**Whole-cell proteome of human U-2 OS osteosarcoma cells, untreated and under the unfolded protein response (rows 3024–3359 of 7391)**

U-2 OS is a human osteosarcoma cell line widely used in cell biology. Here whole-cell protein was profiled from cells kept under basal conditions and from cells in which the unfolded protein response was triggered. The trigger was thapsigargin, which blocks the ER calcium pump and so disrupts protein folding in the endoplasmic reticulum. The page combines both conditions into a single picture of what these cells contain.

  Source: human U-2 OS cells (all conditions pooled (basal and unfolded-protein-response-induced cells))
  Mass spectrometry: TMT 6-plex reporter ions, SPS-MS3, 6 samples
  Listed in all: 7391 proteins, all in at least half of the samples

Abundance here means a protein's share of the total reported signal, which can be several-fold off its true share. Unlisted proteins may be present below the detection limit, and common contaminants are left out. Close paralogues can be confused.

| rank | gene | name | abundance (ppm) |
| --- | --- | --- | --- |
| 3024 | PHKA1 | Phosphorylase b kinase regulatory subunit alpha, skeletal muscle isoform | 86 |
| 3025 | LPIN1 | Phosphatidate phosphatase LPIN1 | 86 |
| 3026 | PPP1CB | Serine/threonine-protein phosphatase PP1-beta catalytic subunit | 86 |
| 3027 | TOR1AIP2 | Torsin-1A-interacting protein 2 | 86 |
| 3028 | MBD3 | Methyl-CpG-binding domain protein 3 | 86 |
| 3029 | INTS7 | Integrator complex subunit 7 | 86 |
| 3030 | PREB | Guanine nucleotide-exchange factor SEC12 | 86 |
| 3031 | UBR1 | E3 ubiquitin-protein ligase UBR1 | 85 |
| 3032 | RDH14 | Retinol dehydrogenase 14 | 85 |
| 3033 | MRPL38 | Large ribosomal subunit protein mL38 | 85 |
| 3034 | INCENP | Inner centromere protein | 85 |
| 3035 | KHDRBS3 | KH domain-containing, RNA-binding, signal transduction-associated protein 3 | 85 |
| 3036 | SEPTIN8 | Septin-8 | 85 |
| 3037 | PMM2 | Phosphomannomutase 2 | 85 |
| 3038 | ABI1 | Abl interactor 1 | 85 |
| 3039 | MSRA | Mitochondrial peptide methionine sulfoxide reductase | 85 |
| 3040 | CDK5RAP2 | CDK5 regulatory subunit-associated protein 2 | 85 |
| 3041 | STIM1 | Stromal interaction molecule 1 | 85 |
| 3042 | RAD18 | E3 ubiquitin-protein ligase RAD18 | 85 |
| 3043 | TRIM24 | Transcription intermediary factor 1-alpha | 85 |
| 3044 | ERCC1 | DNA excision repair protein ERCC-1 | 85 |
| 3045 | CPNE2 | Copine-2 | 85 |
| 3046 | WDR44 | WD repeat-containing protein 44 | 85 |
| 3047 | CAMK2D | Calcium/calmodulin-dependent protein kinase type II subunit delta | 85 |
| 3048 | HMGCL | Hydroxymethylglutaryl-CoA lyase, mitochondrial | 85 |
| 3049 | KNOP1 | Lysine-rich nucleolar protein 1 | 85 |
| 3050 | GNB4 | Guanine nucleotide-binding protein subunit beta-4 | 85 |
| 3051 | EEFSEC | Selenocysteine-specific elongation factor | 84 |
| 3052 | THOC5 | THO complex subunit 5 | 84 |
| 3053 | CA2 | Carbonic anhydrase 2 | 84 |
| 3054 | FAM111B | Serine protease FAM111B | 84 |
| 3055 | FXR2 | RNA-binding protein FXR2 | 84 |
| 3056 | WIPF2 | WAS/WASL-interacting protein family member 2 | 84 |
| 3057 | GLIPR2 | Golgi-associated plant pathogenesis-related protein 1 | 84 |
| 3058 | PPP2CA | Serine/threonine-protein phosphatase 2A catalytic subunit alpha isoform | 84 |
| 3059 | VEZF1 | Vascular endothelial zinc finger 1 | 84 |
| 3060 | MTMR6 | Phosphatidylinositol-3,5-bisphosphate 3-phosphatase MTMR6 | 84 |
| 3061 | DUS3L | tRNA-dihydrouridine(47) synthase [NAD(P)(+)]-like | 84 |
| 3062 | CDK4 | Cyclin-dependent kinase 4 | 84 |
| 3063 | VTA1 | Vacuolar protein sorting-associated protein VTA1 homolog | 84 |
| 3064 | MYO5A | Unconventional myosin-Va | 84 |
| 3065 | ERH | Enhancer of rudimentary homolog | 84 |
| 3066 | NUP43 | Nucleoporin Nup43 | 84 |
| 3067 | UBFD1 | Ubiquitin domain-containing protein UBFD1 | 84 |
| 3068 | DAPK3 | Death-associated protein kinase 3 | 84 |
| 3069 | MNAT1 | CDK-activating kinase assembly factor MAT1 | 84 |
| 3070 | CENPU | Centromere protein U | 84 |
| 3071 | ALDH5A1 | Succinate-semialdehyde dehydrogenase, mitochondrial | 84 |
| 3072 | STX4 | Syntaxin-4 | 84 |
| 3073 | CYCS | Cytochrome c | 84 |
| 3074 | APOOL | MICOS complex subunit MIC27 | 84 |
| 3075 | MIOS | GATOR2 complex protein MIOS | 84 |
| 3076 | BANF1 | Barrier-to-autointegration factor | 84 |
| 3077 | WDFY3 | WD repeat and FYVE domain-containing protein 3 | 84 |
| 3078 | MRPL41 | Large ribosomal subunit protein mL41 | 84 |
| 3079 | RNF123 | E3 ubiquitin-protein ligase RNF123 | 83 |
| 3080 | TRIM56 | E3 ubiquitin-protein ligase TRIM56 | 83 |
| 3081 | ZNF207 | BUB3-interacting and GLEBS motif-containing protein ZNF207 | 83 |
| 3082 | RRAGC | Ras-related GTP-binding protein C | 83 |
| 3083 | UBLCP1 | Ubiquitin-like domain-containing CTD phosphatase 1 | 83 |
| 3084 | ASAH1 | Acid ceramidase | 83 |
| 3085 | FHIP2A | FHF complex subunit HOOK interacting protein 2A | 83 |
| 3086 | VPS51 | Vacuolar protein sorting-associated protein 51 homolog | 83 |
| 3087 | HMGA2 | High mobility group protein HMGI-C | 83 |
| 3088 | PTAR1 | Protein prenyltransferase alpha subunit repeat-containing protein 1 | 83 |
| 3089 | ADPGK | ADP-dependent glucokinase | 83 |
| 3090 | OSBPL11 | Oxysterol-binding protein-related protein 11 | 83 |
| 3091 | USP32 | Ubiquitin carboxyl-terminal hydrolase 32 | 83 |
| 3092 | ATP2C1 | Calcium-transporting ATPase type 2C member 1 | 83 |
| 3093 | FAH | Fumarylacetoacetase | 83 |
| 3094 | CAAP1 | Caspase activity and apoptosis inhibitor 1 | 83 |
| 3095 | NDUFB6 | NADH dehydrogenase [ubiquinone] 1 beta subcomplex subunit 6 | 83 |
| 3096 | WIZ | Protein Wiz | 83 |
| 3097 | CLSPN | Claspin | 83 |
| 3098 | STRN3 | Striatin-3 | 83 |
| 3099 | TTC1 | Tetratricopeptide repeat protein 1 | 83 |
| 3100 | SNU13 | NHP2-like protein 1 | 83 |
| 3101 | SNCA | Alpha-synuclein | 82 |
| 3102 | STK26 | Serine/threonine-protein kinase 26 | 82 |
| 3103 | CDK12 | Cyclin-dependent kinase 12 | 82 |
| 3104 | DR1 | Protein Dr1 | 82 |
| 3105 | RXRA | Retinoic acid receptor RXR-alpha | 82 |
| 3106 | TARS3 | Threonine--tRNA ligase 2, cytoplasmic | 82 |
| 3107 | THOC3 | THO complex subunit 3 | 82 |
| 3108 | NCAPG2 | Condensin-2 complex subunit G2 | 82 |
| 3109 | MAOA | Amine oxidase [flavin-containing] A | 82 |
| 3110 | UBA5 | Ubiquitin-like modifier-activating enzyme 5 | 82 |
| 3111 | M6PR | Cation-dependent mannose-6-phosphate receptor | 82 |
| 3112 | NOL9 | Polynucleotide 5'-hydroxyl-kinase NOL9 | 82 |
| 3113 | RPS6KA3 | Ribosomal protein S6 kinase alpha-3 | 82 |
| 3114 | PPIC | Peptidyl-prolyl cis-trans isomerase C | 82 |
| 3115 | USP13 | Ubiquitin carboxyl-terminal hydrolase 13 | 82 |
| 3116 | PABPN1 | Polyadenylate-binding protein 2 | 82 |
| 3117 | TMEM230 | Transmembrane protein 230 | 82 |
| 3118 | ATP6V0D1 | V-type proton ATPase subunit d 1 | 82 |
| 3119 | PIH1D1 | PIH1 domain-containing protein 1 | 82 |
| 3120 | UEVLD | Ubiquitin-conjugating enzyme E2 variant 3 | 81 |
| 3121 | QSOX2 | Sulfhydryl oxidase 2 | 81 |
| 3122 | MFN1 | Mitofusin-1 | 81 |
| 3123 | GBA1 | Lysosomal acid glucosylceramidase | 81 |
| 3124 | SUZ12 | Polycomb protein SUZ12 | 81 |
| 3125 | TMEM165 | Putative divalent cation/proton antiporter TMEM165 | 81 |
| 3126 | SEPHS1 | Selenide, water dikinase 1 | 81 |
| 3127 | CXXC1 | CXXC-type zinc finger protein 1 | 81 |
| 3128 | ZNF148 | Zinc finger protein 148 | 81 |
| 3129 | SRBD1 | S1 RNA-binding domain-containing protein 1 | 81 |
| 3130 | MIER1 | Mesoderm induction early response protein 1 | 81 |
| 3131 | POLR2M | DNA-directed RNA polymerase II subunit GRINL1A | 81 |
| 3132 | TUT1 | Speckle targeted PIP5K1A-regulated poly(A) polymerase | 81 |
| 3133 | ATL2 | Atlastin-2 | 81 |
| 3134 | RIPOR1 | Rho family-interacting cell polarization regulator 1 | 81 |
| 3135 | RBMXL1 | RNA binding motif protein, X-linked-like-1 | 81 |
| 3136 | VAMP7 | Vesicle-associated membrane protein 7 | 81 |
| 3137 | OSGEP | tRNA N6-adenosine threonylcarbamoyltransferase | 81 |
| 3138 | GNPDA2 | Glucosamine-6-phosphate deaminase 2 | 81 |
| 3139 | DNAAF10 | Dynein axonemal assembly factor 10 | 81 |
| 3140 | FAM120B | Constitutive coactivator of peroxisome proliferator-activated receptor gamma | 81 |
| 3141 | GAK | Cyclin-G-associated kinase | 81 |
| 3142 | PDPK1 | 3-phosphoinositide-dependent protein kinase 1 | 81 |
| 3143 | PARP9 | Protein mono-ADP-ribosyltransferase PARP9 | 81 |
| 3144 | RPL36 | Large ribosomal subunit protein eL36 | 81 |
| 3145 | RAB13 | Ras-related protein Rab-13 | 81 |
| 3146 | POLE2 | DNA polymerase epsilon subunit 2 | 80 |
| 3147 | MRPL14 | Large ribosomal subunit protein uL14m | 80 |
| 3148 | ATP6V1H | V-type proton ATPase subunit H | 80 |
| 3149 | PON2 | Serum paraoxonase/arylesterase 2 | 80 |
| 3150 | GPT2 | Alanine aminotransferase 2 | 80 |
| 3151 | NEFL | Neurofilament light polypeptide | 80 |
| 3152 | GRN | Progranulin | 80 |
| 3153 | SH3GLB1 | Endophilin-B1 | 80 |
| 3154 | TXN2 | Thioredoxin, mitochondrial | 80 |
| 3155 | FYTTD1 | UAP56-interacting factor | 80 |
| 3156 | RB1CC1 | RB1-inducible coiled-coil protein 1 | 80 |
| 3157 | SPCS2 | Signal peptidase complex subunit 2 | 80 |
| 3158 | AFG2B | ATPase family gene 2 protein homolog B | 80 |
| 3159 | CCDC43 | Coiled-coil domain-containing protein 43 | 80 |
| 3160 | LARP4B | La-related protein 4B | 80 |
| 3161 | WDR89 | WD repeat-containing protein 89 | 80 |
| 3162 | CISD2 | CDGSH iron-sulfur domain-containing protein 2 | 80 |
| 3163 | SCYL2 | SCY1-like protein 2 | 80 |
| 3164 | IPO13 | Importin-13 | 80 |
| 3165 | TMEM65 | Transmembrane protein 65 | 80 |
| 3166 | ELFN1 | Protein ELFN1 | 80 |
| 3167 | RBBP9 | Serine hydrolase RBBP9 | 80 |
| 3168 | CHMP2A | Charged multivesicular body protein 2a | 80 |
| 3169 | FADD | FAS-associated death domain protein | 80 |
| 3170 | TIAL1 | Nucleolysin TIAR | 80 |
| 3171 | COA7 | Cytochrome c oxidase assembly factor 7 | 80 |
| 3172 | PDP1 | [Pyruvate dehydrogenase [acetyl-transferring]]-phosphatase 1, mitochondrial | 80 |
| 3173 | ARHGAP31 | Rho GTPase-activating protein 31 | 79 |
| 3174 | RO60 | RNA-binding protein RO60 | 79 |
| 3175 | CPPED1 | Serine/threonine-protein phosphatase CPPED1 | 79 |
| 3176 | EPN1 | Epsin-1 | 79 |
| 3177 | SAR1A | Small COPII coat GTPase SAR1A | 79 |
| 3178 | MCU | Calcium uniporter protein, mitochondrial | 79 |
| 3179 | MAPRE2 | Microtubule-associated protein RP/EB family member 2 | 79 |
| 3180 | CYB5A | Cytochrome b5 | 79 |
| 3181 | FTSJ1 | tRNA (cytidine(32)/guanosine(34)-2'-O)-methyltransferase | 79 |
| 3182 | CHD1 | Chromodomain-helicase-DNA-binding protein 1 | 79 |
| 3183 | METTL2B | tRNA N(3)-cytidine methyltransferase METTL2B | 79 |
| 3184 | INTS9 | Integrator complex subunit 9 | 79 |
| 3185 | RBBP7 | Histone-binding protein RBBP7 | 79 |
| 3186 | RAB2A | Ras-related protein Rab-2A | 79 |
| 3187 | C2orf49 | Ashwin | 79 |
| 3188 | RPS28 | Small ribosomal subunit protein eS28 | 79 |
| 3189 | THG1L | Probable tRNA(His) guanylyltransferase | 79 |
| 3190 | STK38 | Serine/threonine-protein kinase 38 | 79 |
| 3191 | GIT2 | ARF GTPase-activating protein GIT2 | 79 |
| 3192 | SLC38A10 | Solute carrier family 38 member 10 | 79 |
| 3193 | IFRD2 | Interferon-related developmental regulator 2 | 79 |
| 3194 | PIP4K2A | Phosphatidylinositol 5-phosphate 4-kinase type-2 alpha | 79 |
| 3195 | SLC16A1 | Monocarboxylate transporter 1 | 79 |
| 3196 | CRLF3 | Cytokine receptor-like factor 3 | 78 |
| 3197 | PHRF1 | PHD and RING finger domain-containing protein 1 | 78 |
| 3198 | TBK1 | Serine/threonine-protein kinase TBK1 | 78 |
| 3199 | RBM7 | RNA-binding protein 7 | 78 |
| 3200 | SNX4 | Sorting nexin-4 | 78 |
| 3201 | CDC23 | Cell division cycle protein 23 homolog | 78 |
| 3202 | DCUN1D1 | DCN1-like protein 1 | 78 |
| 3203 | SLC30A1 | Proton-coupled zinc antiporter SLC30A1 | 78 |
| 3204 | MRPS18A | Large ribosomal subunit protein mL66 | 78 |
| 3205 | MCRIP1 | Mapk-regulated corepressor-interacting protein 1 | 78 |
| 3206 | EXOSC3 | Exosome complex component RRP40 | 78 |
| 3207 | SP3 | Transcription factor Sp3 | 78 |
| 3208 | OPTN | Optineurin | 78 |
| 3209 | AAMDC | Mth938 domain-containing protein | 78 |
| 3210 | RIMOC1 | RAB7A-interacting MON1-CCZ1 complex subunit 1 | 78 |
| 3211 | TOP3B | DNA topoisomerase 3-beta-1 | 78 |
| 3212 | TPMT | Thiopurine S-methyltransferase | 78 |
| 3213 | MRPL47 | Large ribosomal subunit protein uL29m | 78 |
| 3214 | SRC | Proto-oncogene tyrosine-protein kinase Src | 78 |
| 3215 | NBEAL2 | Neurobeachin-like protein 2 | 77 |
| 3216 | BRD8 | Bromodomain-containing protein 8 | 77 |
| 3217 | NECAP1 | Adaptin ear-binding coat-associated protein 1 | 77 |
| 3218 | SFXN3 | Sideroflexin-3 | 77 |
| 3219 | COQ3 | Ubiquinone biosynthesis O-methyltransferase, mitochondrial | 77 |
| 3220 | IBA57 | Iron-sulfur cluster assembly factor IBA57, mitochondrial | 77 |
| 3221 | MED8 | Mediator of RNA polymerase II transcription subunit 8 | 77 |
| 3222 | RING1 | E3 ubiquitin-protein ligase RING1 | 77 |
| 3223 | PPP1R12C | Protein phosphatase 1 regulatory subunit 12C | 77 |
| 3224 | HMOX1 | Heme oxygenase 1 | 77 |
| 3225 | C17orf75 | Protein Njmu-R1 | 77 |
| 3226 | COG3 | Conserved oligomeric Golgi complex subunit 3 | 77 |
| 3227 | CAPNS1 | Calpain small subunit 1 | 77 |
| 3228 | ARIH2 | E3 ubiquitin-protein ligase ARIH2 | 77 |
| 3229 | PIP4K2B | Phosphatidylinositol 5-phosphate 4-kinase type-2 beta | 77 |
| 3230 | PIN4 | Peptidyl-prolyl cis-trans isomerase NIMA-interacting 4 | 77 |
| 3231 | GALNT16 | Polypeptide N-acetylgalactosaminyltransferase 16 | 77 |
| 3232 | EDIL3 | EGF-like repeat and discoidin I-like domain-containing protein 3 | 77 |
| 3233 | KATNA1 | Katanin p60 ATPase-containing subunit A1 | 77 |
| 3234 | STXBP1 | Syntaxin-binding protein 1 | 77 |
| 3235 | SETX | Probable helicase senataxin | 77 |
| 3236 | ZWINT | Outer kinetochore KNL1 complex subunit ZWINT | 77 |
| 3237 | TRIM32 | E3 ubiquitin-protein ligase TRIM32 | 77 |
| 3238 | SUGP1 | SURP and G-patch domain-containing protein 1 | 77 |
| 3239 | STAT2 | Signal transducer and activator of transcription 2 | 77 |
| 3240 | MSI1 | RNA-binding protein Musashi homolog 1 | 77 |
| 3241 | UAP1L1 | UDP-N-acetylhexosamine pyrophosphorylase-like protein 1 | 77 |
| 3242 | TPP1 | Tripeptidyl-peptidase 1 | 77 |
| 3243 | AIDA | Axin interactor, dorsalization-associated protein | 77 |
| 3244 | ABHD14B | Putative protein-lysine deacylase ABHD14B | 77 |
| 3245 | TERF2 | Telomeric repeat-binding factor 2 | 77 |
| 3246 | DPP7 | Dipeptidyl peptidase 2 | 76 |
| 3247 | PAWR | PRKC apoptosis WT1 regulator protein | 76 |
| 3248 | MED14 | Mediator of RNA polymerase II transcription subunit 14 | 76 |
| 3249 | SNAP23 | Synaptosomal-associated protein 23 | 76 |
| 3250 | PWP1 | Periodic tryptophan protein 1 homolog | 76 |
| 3251 | SOAT1 | Sterol O-acyltransferase 1 | 76 |
| 3252 | FRMD8 | FERM domain-containing protein 8 | 76 |
| 3253 | ACOX3 | Peroxisomal acyl-coenzyme A oxidase 3 | 76 |
| 3254 | PRCP | Lysosomal Pro-X carboxypeptidase | 76 |
| 3255 | TDP2 | Tyrosyl-DNA phosphodiesterase 2 | 76 |
| 3256 | MAP3K2 | Mitogen-activated protein kinase kinase kinase 2 | 76 |
| 3257 | RAF1 | RAF proto-oncogene serine/threonine-protein kinase | 76 |
| 3258 | CTNNAL1 | Alpha-catulin | 76 |
| 3259 | TOR1A | Torsin-1A | 76 |
| 3260 | CDC40 | Pre-mRNA-processing factor 17 | 76 |
| 3261 | TNC | Tenascin | 76 |
| 3262 | NDUFS6 | NADH dehydrogenase [ubiquinone] iron-sulfur protein 6, mitochondrial | 76 |
| 3263 | MTG1 | Mitochondrial ribosome-associated GTPase 1 | 76 |
| 3264 | TP53BP2 | Apoptosis-stimulating of p53 protein 2 | 76 |
| 3265 | DHX40 | Probable ATP-dependent RNA helicase DHX40 | 76 |
| 3266 | GLMN | Glomulin | 76 |
| 3267 | ERGIC2 | Endoplasmic reticulum-Golgi intermediate compartment protein 2 | 76 |
| 3268 | HPCAL1 | Hippocalcin-like protein 1 | 76 |
| 3269 | SOX9 | Transcription factor SOX-9 | 76 |
| 3270 | ABCC1 | Multidrug resistance-associated protein 1 | 76 |
| 3271 | PSD3 | PH and SEC7 domain-containing protein 3 | 76 |
| 3272 | CHAC2 | Glutathione-specific gamma-glutamylcyclotransferase 2 | 75 |
| 3273 | NUBP2 | Cytosolic Fe-S cluster assembly factor NUBP2 | 75 |
| 3274 | WWC2 | Protein WWC2 | 75 |
| 3275 | GLRX5 | Glutaredoxin-related protein 5, mitochondrial | 75 |
| 3276 | MTERF4 | Transcription termination factor 4, mitochondrial | 75 |
| 3277 | CLNS1A | Methylosome subunit pICln | 75 |
| 3278 | EIF4ENIF1 | Eukaryotic translation initiation factor 4E transporter | 75 |
| 3279 | MTCH1 | Mitochondrial carrier homolog 1 | 75 |
| 3280 | PHACTR4 | Phosphatase and actin regulator 4 | 75 |
| 3281 | RSBN1 | Lysine-specific demethylase 9 | 75 |
| 3282 | HEBP1 | Heme-binding protein 1 | 75 |
| 3283 | POLR2H | DNA-directed RNA polymerases I, II, and III subunit RPABC3 | 75 |
| 3284 | ECD | Protein ecdysoneless homolog | 75 |
| 3285 | CERT1 | Ceramide transfer protein | 75 |
| 3286 | RIOK2 | Serine/threonine-protein kinase RIO2 | 75 |
| 3287 | TTC38 | Tetratricopeptide repeat protein 38 | 75 |
| 3288 | DHRS7 | Dehydrogenase/reductase SDR family member 7 | 75 |
| 3289 | PEX3 | Peroxisomal biogenesis factor 3 | 75 |
| 3290 | GALC | Galactocerebrosidase | 75 |
| 3291 | HEBP2 | Heme-binding protein 2 | 75 |
| 3292 | COPZ1 | Coatomer subunit zeta-1 | 75 |
| 3293 | DHRS11 | Dehydrogenase/reductase SDR family member 11 | 75 |
| 3294 | GHDC | GH3 domain-containing protein | 74 |
| 3295 | NUMB | Protein numb homolog | 74 |
| 3296 | FOXK2 | Forkhead box protein K2 | 74 |
| 3297 | SCO1 | Protein SCO1 homolog, mitochondrial | 74 |
| 3298 | BBX | HMG box transcription factor BBX | 74 |
| 3299 | ZHX2 | Zinc fingers and homeoboxes protein 2 | 74 |
| 3300 | HEXIM1 | Protein HEXIM1 | 74 |
| 3301 | TUBA1C | Tubulin alpha-1C chain | 74 |
| 3302 | BDH2 | Dehydrogenase/reductase SDR family member 6 | 74 |
| 3303 | MKLN1 | Muskelin | 74 |
| 3304 | ERMP1 | Endoplasmic reticulum metallopeptidase 1 | 74 |
| 3305 | SNX3 | Sorting nexin-3 | 74 |
| 3306 | COG1 | Conserved oligomeric Golgi complex subunit 1 | 74 |
| 3307 | FASTKD5 | FAST kinase domain-containing protein 5, mitochondrial | 74 |
| 3308 | HAUS6 | HAUS augmin-like complex subunit 6 | 74 |
| 3309 | PGRMC2 | Membrane-associated progesterone receptor component 2 | 74 |
| 3310 | MCAM | Cell surface glycoprotein MUC18 | 74 |
| 3311 | GPAA1 | GPI-anchor transamidase component GPAA1 | 74 |
| 3312 | DDX55 | ATP-dependent RNA helicase DDX55 | 74 |
| 3313 | DENND10 | DENN domain-containing protein 10 | 74 |
| 3314 | PPIG | Peptidyl-prolyl cis-trans isomerase G | 74 |
| 3315 | NR2C2 | Nuclear receptor subfamily 2 group C member 2 | 74 |
| 3316 | VPS50 | Syndetin | 74 |
| 3317 | SAP130 | Histone deacetylase complex subunit SAP130 | 74 |
| 3318 | AHCYL1 | S-adenosylhomocysteine hydrolase-like protein 1 | 74 |
| 3319 | RETSAT | All-trans-retinol 13,14-reductase | 74 |
| 3320 | RAB23 | Ras-related protein Rab-23 | 74 |
| 3321 | RABGEF1 | Rab5 GDP/GTP exchange factor | 74 |
| 3322 | ZNF217 | Zinc finger protein 217 | 74 |
| 3323 | CHP1 | Calcineurin B homologous protein 1 | 74 |
| 3324 | COMMD4 | COMM domain-containing protein 4 | 73 |
| 3325 | ESPL1 | Separin | 73 |
| 3326 | HNRNPH2 | Heterogeneous nuclear ribonucleoprotein H2 | 73 |
| 3327 | NISCH | Nischarin | 73 |
| 3328 | EPB41 | Protein 4.1 | 73 |
| 3329 | CARMIL1 | F-actin-uncapping protein LRRC16A | 73 |
| 3330 | ETNK1 | Ethanolamine kinase 1 | 73 |
| 3331 | TMEM30A | Cell cycle control protein 50A | 73 |
| 3332 | ARFIP2 | Arfaptin-2 | 73 |
| 3333 | SEC11A | Signal peptidase complex catalytic subunit SEC11A | 73 |
| 3334 | HOMER2 | Homer protein homolog 2 | 73 |
| 3335 | GTF3C5 | General transcription factor 3C polypeptide 5 | 73 |
| 3336 | NIT1 | Deaminated glutathione amidase | 73 |
| 3337 | SSU72 | RNA polymerase II subunit A C-terminal domain phosphatase SSU72 | 73 |
| 3338 | MTERF3 | Transcription termination factor 3, mitochondrial | 73 |
| 3339 | RHEB | GTP-binding protein Rheb | 73 |
| 3340 | EMG1 | Ribosomal RNA small subunit methyltransferase NEP1 | 73 |
| 3341 | ERCC4 | DNA repair endonuclease XPF | 73 |
| 3342 | COQ6 | Ubiquinone biosynthesis monooxygenase COQ6, mitochondrial | 73 |
| 3343 | JADE1 | Protein Jade-1 | 72 |
| 3344 | S100A6 | Protein S100-A6 | 72 |
| 3345 | SDK2 | Protein sidekick-2 | 72 |
| 3346 | USP42 | Ubiquitin carboxyl-terminal hydrolase 42 | 72 |
| 3347 | NPC1 | NPC intracellular cholesterol transporter 1 | 72 |
| 3348 | PSMG1 | Proteasome assembly chaperone 1 | 72 |
| 3349 | FIBP | Acidic fibroblast growth factor intracellular-binding protein | 72 |
| 3350 | KTI12 | Protein KTI12 homolog | 72 |
| 3351 | CRIP2 | Cysteine-rich protein 2 | 72 |
| 3352 | KCTD15 | BTB/POZ domain-containing protein KCTD15 | 72 |
| 3353 | REL | Proto-oncogene c-Rel | 72 |
| 3354 | TAF6L | TAF6-like RNA polymerase II p300/CBP-associated factor-associated factor 65 kDa subunit 6L | 72 |
| 3355 | MTUS1 | Microtubule-associated tumor suppressor 1 | 72 |
| 3356 | UQCC2 | Ubiquinol-cytochrome c reductase complex assembly factor 2 | 72 |
| 3357 | HTRA2 | Serine protease HTRA2, mitochondrial | 72 |
| 3358 | TMA16 | Translation machinery-associated protein 16 | 72 |
| 3359 | DICER1 | Endoribonuclease Dicer | 72 |